Equus caballus APEX1 (DNA-(apurinic or apyrimidinic site) endonuclease)

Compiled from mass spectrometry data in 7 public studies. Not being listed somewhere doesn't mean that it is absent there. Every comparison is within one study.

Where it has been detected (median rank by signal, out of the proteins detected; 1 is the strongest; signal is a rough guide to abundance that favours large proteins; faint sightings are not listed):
* superficial digital flexor tendon; rank 480 of 4600 (1 study)
* myofibroblasts; rank 440 of 3200 (1 study)
* common digital extensor tendon; rank 500 of 3800 (1 study)
* deep digital flexor tendon; rank 570 of 3900 (1 study)
* endometrium; rank 420 of 2000 (1 study)
* articular cartilage; rank 550 of 3000 (1 study)
* right atrium; rank 1400 of 3900 (2 studies, 1300 to 1400)
* right ventricle; rank 1500 of 4600 (1 study)
* left ventricle; rank 1400 of 3600 (2 studies, 1300 to 1500)
* left atrium; rank 1500 of 3100 (3 studies, 1500 to 1700)